== zapD – Cell division protein ZapD, Escherichia coli ==

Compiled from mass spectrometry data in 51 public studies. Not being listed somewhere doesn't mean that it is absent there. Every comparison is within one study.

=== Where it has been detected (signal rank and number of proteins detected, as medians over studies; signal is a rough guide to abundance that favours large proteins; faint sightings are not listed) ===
- cultured cells (Escherichia coli with Escherichia virus T7)	rank 570 of 2700 (1 study)
- cultured cells (Escherichia coli with Piromyces finnis)	rank 860 of 1600 (1 study)
- cultured cells	rank 940 of 1900 (45 studies, middle half 730 to 1100)
- biofilm	rank 1100 of 2100 (2 studies, 1100 to 1200)
- cultured cells (Escherichia coli with Escherichia phage hildybeyeler)	rank 1300 of 2400 (1 study)

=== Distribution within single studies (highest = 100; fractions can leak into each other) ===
- fractions of cultured cells: membrane vesicles 100, membrane vesicles, gradient fraction 8 89, membrane vesicles, gradient fraction 7 73, membrane vesicles, gradient fraction 10 68, down to membrane vesicles, gradient fraction 3 43

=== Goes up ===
- nitroxoline-resistant mutant M10 vs wild type, in Escherichia coli ATCC 25922 grown to early stationary phase in Mueller-Hinton broth: 2.7-fold (n=4)
- EPEC-2 infection (2 h) vs uninfected, in human SNU-C5 colorectal cancer cells: 4.7-fold (n=2)
- EPEC-1 TirAA infection (2 h) vs uninfected, in human SNU-C5 colorectal cancer cells: 6.2-fold (n=2)

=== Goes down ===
- evolved K4Me1 vs K4e parental strain, during mevalonate production, in engineered formatotrophic Escherichia coli K4 strains carrying the mevalonate pathway plasmid: 2.6-fold (n=4)